**TSPAN15, Tetraspanin-15, Homo sapiens**

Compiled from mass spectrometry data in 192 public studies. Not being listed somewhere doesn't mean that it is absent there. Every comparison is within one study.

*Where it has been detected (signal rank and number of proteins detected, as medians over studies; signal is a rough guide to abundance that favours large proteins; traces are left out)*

• lymphoma cell lines [#1300 of 9100 (1 study)]
• blood outgrowth endothelial cells [#1600 of 8300 (1 study)]
• pancreas [#1500 of 6200 (1 study)]
• jejunal enteroids [#1600 of 6700 (1 study)]
• bile duct [#1400 of 4600 (1 study)]
• substantia nigra [#1600 of 5200 (1 study)]
• jejunal mucosa [#1900 of 6400 (1 study)]
• COR-L24 cells [#2200 of 8500 (1 study)]
• jejunal enterocytes [#2000 of 6200 (1 study)]
• endothelial colony forming cells [#2400 of 8300 (1 study)]
• iPSC-derived endothelial cells [#2200 of 6700 (1 study)]
• brainstem [#1700 of 4000 (1 study)]
• OE33 cells [#2100 of 5500 (1 study)]
• AsPC-1 cells [#2400 of 6700 (1 study)]
• patient-derived tumoroids [#2400 of 6600 (1 study)]
• prostate [#2000 of 4700 (2 studies, 1300 to 2700)]
• temporal artery [#2000 of 4200 (1 study)]
• white matter [#2700 of 6900 (1 study)]
• cerebral cortex [#2500 of 5500 (3 studies, 1700 to 2700)]
• dermal lymphatic endothelial cells [#2300 of 4600 (1 study)]
• intestinal organoid monolayers (Homo sapiens with microbial community) [#2800 of 6300 (1 study)]
• pancreatic tumor epithelium [#2000 of 3200 (1 study)]
• occipital artery [#2300 of 4200 (1 study)]
• keratinocytes [#2400 of 4300 (1 study)]
• cardiac endothelial cells [#3300 of 8400 (1 study)]
• CA1 region of hippocampus [#2700 of 5300 (1 study)]
• iPSC-derived macrophages [#2700 of 5300 (3 studies, 2100 to 3000)]
• colon mucosa [#2600 of 4900 (1 study)]
• iPSC-derived microglia [#3000 of 6500 (3 studies, 1700 to 3800)]
• lentoid bodies [#3400 of 8700 (1 study)]
• microglia [#3200 of 7200 (1 study)]
• colorectal tumor [#3700 of 10000 (1 study)]
• SW1463 cells [#3500 of 8600 (1 study)]
• A549 cells [#3300 of 7400 (14 studies, middle half 3000 to 3700)]
• H441 cells [#3400 of 7700 (2 studies, 3300 to 3500)]
• MCF7 and T47D cells [#3400 of 7400 (1 study)]
• dermal microvascular endothelial cells [#3200 of 6500 (1 study)]
• liver sinusoidal endothelial cells [#3300 of 6800 (1 study)]
• SU.86.86 cells [#3500 of 7900 (1 study)]
• HT-29 cells [#3900 of 9400 (2 studies, 3400 to 4400)]
• platelets [#2500 of 3800 (2 studies, 2300 to 2700)]
• Capan-2 cells [#2800 of 4900 (1 study)]
• germinal vesicle oocytes [#3100 of 6000 (1 study)]
• SaOS-2 cells [#3000 of 5400 (2 studies, 2400 to 3500)]
• entorhinal cortex [#2800 of 4800 (1 study)]
• A549 cells (Homo sapiens with Influenza A virus) [#3800 of 8600 (3 studies, 3200 to 5400)]
• TT cells [#3700 of 8100 (1 study)]
• peripheral blood mononuclear cells [#3400 of 6500 (2 studies, 2800 to 3900)]
• blood platelets [#2500 of 3700 (2 studies, 2200 to 2800)]
• enteroids [#3400 of 6300 (1 study)]
• Panc-1 cells [#3500 of 6600 (5 studies, 3100 to 4500)]
• anterior lens capsule [#3200 of 5500 (1 study)]
• SK-BR-3 cells [#3300 of 5600 (1 study)]
• liver endothelial cells [#4000 of 8400 (1 study)]
• hippocampus [#3200 of 5000 (2 studies)]
• BT-20 cells [#4000 of 8100 (1 study)]
• LS174T cells [#3500 of 6000 (1 study)]
• BT-474 cells [#4000 of 7700 (2 studies, 3400 to 4600)]
• temporal cortex [#3300 of 5300 (1 study)]
• SNU-387 cells [#3600 of 6300 (2 studies, 2300 to 4900)]
• Calu-3 cells (Homo sapiens with Severe acute respiratory syndrome coronavirus 2) [#3900 of 7400 (3 studies, 3400 to 4900)]
• T47D cells [#3700 of 6400 (2 studies, 3100 to 4200)]
• colon [#3400 of 5600 (2 studies, 2800 to 4100)]
• carotid atherosclerotic plaque [#3100 of 4400 (1 study)]
• frontal cortex [#3500 of 5500 (2 studies, 2200 to 4800)]
• urinary bladder [#3200 of 4600 (1 study)]
• colon goblet cells [#3900 of 6800 (1 study)]
• placenta barrier model [#4000 of 7000 (1 study)]
• A549 cells (Homo sapiens with Simian adenovirus Y25 with Severe acute respiratory syndrome coronavirus 2) [#3900 of 6400 (1 study)]
• LS1034 cells [#4300 of 7900 (1 study)]
• NCI-H1975 cells [#4400 of 7900 (1 study)]
• KM12L4a cells [#3700 of 5600 (1 study)]
• DLD-1 cells [#4500 of 8100 (2 studies, 3500 to 5500)]
• TEX cells [#4100 of 6800 (1 study)]
• transplanted colon organoids [#4100 of 6700 (1 study)]
• MCF-7 cells [#4300 of 7400 (11 studies, middle half 3400 to 4700)]
• HUVEC [#4800 of 8900 (2 studies, 3800 to 5700)]
• ovarian tumor [#4800 of 8900 (1 study)]
• Jurkat cells [#4400 of 7500 (3 studies, 4100 to 4900)]
• skin [#3800 of 5400 (1 study)]
• kidney endothelial cells [#4700 of 8500 (1 study)]
• Calu-3 cells [#4400 of 7400 (2 studies, 4100 to 4800)]
• LS180 cells [#5400 of 11000 (1 study)]
• PSN1 cells [#4900 of 8900 (1 study)]
• A549 cells (Homo sapiens with Human adenovirus C serotype 5) [#3900 of 5600 (1 study)]
• A549-ACE2 cells [#4100 of 6000 (2 studies, 3800 to 4300)]
• PC-3 cells [#4600 of 7500 (3 studies, 1300 to 4800)]
• HaCaT cells [#5000 of 9000 (2 studies, 4400 to 5700)]
• prostate cancer organoids [#4500 of 7100 (1 study)]
• pancreatic tumor [#4900 of 8200 (2 studies, 3900 to 5900)]
• SK-N-BE(2) cells [#4700 of 7600 (1 study)]
• EBC-1 cells [#4600 of 7100 (1 study)]
• breast [#4600 of 7300 (1 study)]
• GP2d cells [#4300 of 6200 (1 study)]
• SW620 cells [#4700 of 7200 (2 studies, 4500 to 4800)]
• LNCaP cells [#4400 of 6400 (2 studies, 2600 to 6200)]
• MDA-MB-468 cells [#4500 of 6700 (3 studies, 3500 to 5600)]
• A549-ACE2 cells (Homo sapiens with Severe acute respiratory syndrome coronavirus 2) [#4400 of 6300 (1 study)]
• embryoid bodies [#5300 of 8900 (1 study)]
• A431 cells [#5000 of 7900 (3 studies, 2600 to 5400)]
• liver metastasis [#4700 of 7000 (1 study)]
• synovial membrane [#4800 of 7000 (1 study)]
• iPSC-derived neuronal cells [#5100 of 7600 (1 study)]
• HEK293 cells [#5300 of 8200 (6 studies, 4900 to 6500)]
• HAP1 cells [#4900 of 7100 (1 study)]
• BT-549 cells [#4900 of 7000 (1 study)]
• induced neurons [#5100 of 7600 (1 study)]
• MDA-MB-231 cells [#5700 of 9300 (4 studies, 4500 to 6300)]
• Caco-2 cells (Homo sapiens with Severe acute respiratory syndrome coronavirus 2) [#5100 of 7400 (1 study)]
• cultured cancer cells [#5600 of 8300 (1 study)]
• lung [#5800 of 8800 (3 studies, 4000 to 6000)]
• SW480 cells [#5700 of 8500 (2 studies, 5500 to 6000)]
• aortic endothelial cells [#5800 of 8600 (1 study)]
• SNU-C5 cells [#5600 of 8000 (1 study)]
• KYSE-270 cells [#5700 of 8300 (1 study)]
• SNU-C5 cells (Homo sapiens with Escherichia coli) [#6000 of 9100 (1 study)]
• NCI-H660 cells [#6300 of 9500 (1 study)]

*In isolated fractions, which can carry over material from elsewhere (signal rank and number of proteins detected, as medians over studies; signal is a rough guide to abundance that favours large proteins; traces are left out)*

• glioma cells, extracellular vesicles [#120 of 980 (1 study)]
• HaCaT cells, cell surface [#200 of 1100 (1 study)]
• PANC-1 cells, cell surface [#250 of 1400 (1 study)]
• T128 cells, cell surface [#350 of 2800 (1 study)]
• MDA-MB-231 cells, extracellular vesicles [#400 of 2100 (1 study)]
• lung, extracellular vesicles [#380 of 1800 (1 study)]
• PANC-1 cells, extracellular vesicles [#480 of 2500 (1 study)]
• SK-N-BE(2)-C cells, plasma membrane [#710 of 4900 (1 study)]
• A549 cells, early endosomes (Homo sapiens with Influenza A virus) [#920 of 7400 (1 study)]
• brain white matter, myelin [#800 of 4600 (1 study)]
• REH cells, cell surface [#620 of 2300 (1 study)]
• LNCaP cells, extracellular vesicles [#860 of 3800 (1 study)]
• P493-6 cells, membranes [#730 of 2700 (1 study)]
• A549 cells, late endosomes (Homo sapiens with Influenza A virus) [#1300 of 7200 (1 study)]
• SH-SY5Y cells, plasma membrane [#1100 of 4600 (1 study)]
• Kelly cells, plasma membrane [#1000 of 3400 (1 study)]
• IMR-5 cells, plasma membrane [#1200 of 4500 (1 study)]
• neuroblastoma xenograft, plasma membrane [#1200 of 4200 (1 study)]
• NBL-S cells, plasma membrane [#1300 of 4800 (1 study)]
• NB-EBC1 cells, plasma membrane [#1300 of 5000 (1 study)]

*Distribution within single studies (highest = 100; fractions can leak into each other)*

• biliary tract cancer cell lines 100, stomach cancer cell lines 59, pancreas cancer cell lines 54, thyroid cancer cells 50, down to haematopoietic and lymphoid cancer cell lines 6
• HCC70 cells 100, MCF7 cells 62, SK-BR-3 cells 48, HCC1954 cells 48, down to BT-549 cells 19
• MCF7 cells 100, HCC1419 cells 93, MDA-MB-157 cells 82, T47D cells 75, down to CAL-51 cells 31
• SUM185PE cells 100, MDA-MB-453 cells 93, MDA-MB-468 cells 74, HCC2157 cells 52, down to BT-549 cells 35
• REH cells cell surface 100, EBV B lymphoblastoid cells cell surface 26, RS4;11 cells cell surface 23
• TALL-104 cells 100, PEER cells 59, CCRF-SB cells 35, Jurkat cells 28, down to DND-41 cells 4
• COR-L24 cells 100, SU.86.86 cells 47, TT cells 43, KYSE-270 cells 10
• iPSC-derived endothelial cells 100, HUVEC 18, induced pluripotent stem cells 6
• MCF7 cells 100, NCI-H1975 cells 43, A431 cells 25, Jurkat cells 16
• AsPC-1 cells 100, PANC-1 cells 44, HPAC cells 16, Panc 10.05 cells 7, down to SW1990 cells 5
• fractions of MDA-MB-231 cells: small extracellular vesicles 100, motile vesicles 76, large extracellular vesicles 29, blebbisomes 24

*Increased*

• gefitinib (48 h) vs untreated, both with control siRNA — human A431 epidermoid carcinoma cells — 1.4× (n=3)
• dexamethasone (1 µM, 48 h) vs untreated — human A549 lung adenocarcinoma cells — 1.5× (n=4)
• term vs second trimester gestation — extracellular vesicles isolated from human amniotic fluid — 1.7× (n=6)
• STM METTL3 inhibitor vs DMSO — cultured human cells — 1.8× (n=4)
• WEHI-092 (10 µM, 6 h) vs DMSO — human DLD-1 colorectal cancer cells — 2.3× (n=5)
• WEHI-092 (6 h) vs DMSO — human DLD-1 colorectal adenocarcinoma cells — 2.3× (n=5)
• embryoid body differentiation vs undifferentiated stem cells — embryoid bodies differentiated from human HS980 embryonic stem cells vs human HS980 embryonic stem cells — 3.8× (n=3)
• neoplastic parenchyma vs histologically healthy acinar parenchyma — microdissected parenchymal regions of pancreas from pancreatic ductal adenocarcinoma patients — 3× (n=9)
• TSPAN2 overexpression vs CD63 overexpression — extracellular vesicles from human HEK-293T cells — 1.5× (n=3)
• day 1 vs day 0 of neuronal differentiation — H9 human embryonic stem cells differentiating into induced neurons by NGN2 induction — 2.9× (n=2)
• day 2 vs day 0 of neuronal differentiation — H9 human embryonic stem cells differentiating into induced neurons by NGN2 induction — 7× (n=2)
• day 4 vs day 0 of neuronal differentiation — H9 human embryonic stem cells differentiating into induced neurons by NGN2 induction — 4.7× (n=2)
• day 6 vs day 0 of neuronal differentiation — H9 human embryonic stem cells differentiating into induced neurons by NGN2 induction — 4× (n=2); this study has 3 more such comparisons
• iPSC-derived endothelial cells (day 21) vs undifferentiated iPSCs — human iPSC-derived endothelial cells vs human induced pluripotent stem cells — 15× (n=3)
• day 17 of differentiation vs day 0 — human induced pluripotent stem cells differentiated into keratinocytes in culture — 2.7× (n=5)
• apical-out suspension culture vs Matrigel culture, both in differentiation medium for 6 days — human jejunal enteroids derived from adult stem cells — 1.8× (n=4)
• long-term estrogen-deprived (LTED) vs parental, both serum-starved and unstimulated — human MCF7 breast cancer cells — 1.8× (n=3)
• tamoxifen-resistant (TAMR) vs parental, both serum-starved and unstimulated — human MCF7 breast cancer cells — 1.5× (n=3)
• long-term estrogen-deprived (LTED) cells in their own estrogen-free medium vs parental cells in normal medium — human MCF7 breast cancer cells — 1.5× (n=3)
• long-term estrogen deprivation vs parental regular medium — human MCF7 breast cancer cells — 1.5× (n=3)
• palbociclib (7 days) vs DMSO, in serum-containing medium — human MDA-MB-231 breast cancer cells — 1.7× (n=2)
• ALKAL2 with lorlatinib vs ALKAL2 alone, 24 h — human NB1 neuroblastoma cells — 1.4× (n=2)
• 500 nM brequinar (7 days) vs DMSO — human PaTu-8902 pancreatic cancer cells — 1.4× (n=3)
• 5 uM brequinar (7 days) vs DMSO — human PaTu-8902 pancreatic cancer cells — 1.7× (n=3)
• long-term zinc treatment vs untreated — human PC-3 prostate cancer cells — 1.6× (n=3)
• 10 µM TBBPA vs DMSO (4 days) — in vitro differentiated human SGBS adipocytes — 1.8× (n=4)
• rosiglitazone vs DMSO (8 days) — in vitro differentiated human SGBS adipocytes — 1.9× (n=3)
• 10 µM TBBPA vs DMSO (8 days) — in vitro differentiated human SGBS adipocytes — 3.4× (n=4)
• 10 µM TBBPS vs DMSO (8 days) — in vitro differentiated human SGBS adipocytes — 1.5× (n=4)
• 10 µM TCBPA vs DMSO (8 days) — in vitro differentiated human SGBS adipocytes — 1.9× (n=4)
• differentiation for 10 days vs undifferentiated, wild type — human SH-SY5Y neuroblastoma cells — quantified only in WT differentiated 10 (n=3)
• SW620 vs SW480 cells — human SW620 colorectal adenocarcinoma cells vs human SW480 colorectal adenocarcinoma cells — 1.7× (n=3)
• 2% DMSO vs N2B27 medium without DMSO — human naive pluripotent stem cells differentiated in 2D culture toward trophectoderm — 3.1×
• oscillatory shear stress vs static — human umbilical vein endothelial cells (HUVEC) cultured under flow or static conditions — 1.8× (n=4)
• etoposide-resistant WERI-ETOR vs parental WERI-RB1 — human WERI-RB1 retinoblastoma cells — 4.1× (n=5)

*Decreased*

• STIL vs FOXJ1-negative epithelium — laser-microdissected epithelial cells from human fallopian tube lesions and high-grade serous carcinoma — 2.7× (n=8)
• invasive carcinoma vs FOXJ1-negative epithelium — laser-microdissected epithelial cells from human fallopian tube lesions and high-grade serous carcinoma — 2.5× (n=6)
• 25 µM mitragynine (24 h) vs DMSO vehicle — human HT-29 colorectal adenocarcinoma cells — 3.2× (n=5)
• passage 0 vs day 17 of differentiation — human induced pluripotent stem cells differentiated into keratinocytes in culture — 2.9× (n=5)
• hepatocellular carcinoma vs intrahepatic cholangiocarcinoma on normal liver — fresh-frozen tumour tissue from patients with liver or bile duct cancers — 10× (n=6)
• lung tumor vs normal tumor-adjacent tissue — lung tissue of non-small cell lung cancer patients — 1.7× (n=25)
• CL1-5 cell line vs CL1-0 cell line — membrane proteins from human lung adenocarcinoma cell lines — 2× (n=3)
• squamous cell carcinoma vs adenocarcinoma — early-stage non-small cell lung cancer tumours — 1.4× (n=32)
• differentiated vs undifferentiated, wild type — human SH-SY5Y neuroblastoma cells — quantified only in Undiff WT (n=3)
• laminar vs oscillatory shear stress — human umbilical vein endothelial cells (HUVEC) cultured under flow or static conditions — 1.6× (n=4)

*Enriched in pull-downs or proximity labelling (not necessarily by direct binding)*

• CD9-TurboID vs cytosolic TurboID, 30 min biotin — streptavidin pull-downs of biotinylated proteins from CD9-knockout human A549 lung epithelial cells — quantified only in CD9 uninfected 30 min (n=3)
• CD9-TurboID vs cytosolic TurboID, 60 min biotin — streptavidin pull-downs of biotinylated proteins from CD9-knockout human A549 lung epithelial cells — quantified only in CD9 uninfected 60 min (n=3)
• CD9-TurboID vs cytosolic TurboID, 240 min biotin — streptavidin pull-downs of biotinylated proteins from CD9-knockout human A549 lung epithelial cells — quantified only in CD9 uninfected 240 min (n=3)
• x-alk-IAA probe with UV vs DMSO vehicle — neutravidin pull-downs of clicked probe-labeled proteins from human epithelial cancer cells — quantified only in x-alk-IAA UV (n=4)
• x-alk-IAA probe with UV vs without UV — neutravidin pull-downs of clicked probe-labeled proteins from human epithelial cancer cells — quantified only in x-alk-IAA UV (n=4)
• anti-Tspan15 pull-down from wild-type cells vs from Tspan15-knockout cells — anti-Tspan15 immunoprecipitates from human HEK-293T cells — 15× (n=5)
• biotinylated glycoproteins vs non-biotinylated background, parental cells — cell surface of human 293T cells — quantified only in PAR surface (n=4)
• ZDHHC20(Y181G) vs wild-type ZDHHC20, both labelled with 18-Bz probe — probe-labelled, click-enriched proteins from human PANC-1 cells overexpressing ZDHHC20 — 3.6× (n=4)
• basolateral biotinylated pull-down vs non-biotinylated background — NeutrAvidin pull-downs from polarized human T84 cell monolayers on transwell inserts — 6.5× (n=4)

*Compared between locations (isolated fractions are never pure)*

• primary adipocytes vs stromal vascular fraction — Homo sapiens — 1.6× lower (n=7)
• isolated cerebral vessels vs bulk cortical tissue — cortical brain tissue of healthy adult humans — 3.3× lower (n=4)
• exomeres vs extracellular vesicle pellet, 2D culture — conditioned medium of human DiFi colorectal cancer cells — quantified only in EV pellet 2D (n=3)
• supermeres vs extracellular vesicle pellet, 2D culture — conditioned medium of human DiFi colorectal cancer cells — quantified only in EV pellet 2D (n=3)
• non-vesicular fraction vs small EVs — conditioned medium of human DiFi colorectal cancer cells grown in a 3D hollow-fiber bioreactor — quantified only in Small EVs (n=4)
• immortalized HCMEC/D3 cells vs primary HBMVEC — Homo sapiens — 5.8× lower (n=3)
• MDA-MB-231 exosomes vs MCF7 exosomes — Homo sapiens extracellular vesicles — 5.5× lower (n=4)
• extracellular vesicles vs whole cell lysate — Homo sapiens trophectoderm stem cells — quantified only in EVs (n=6)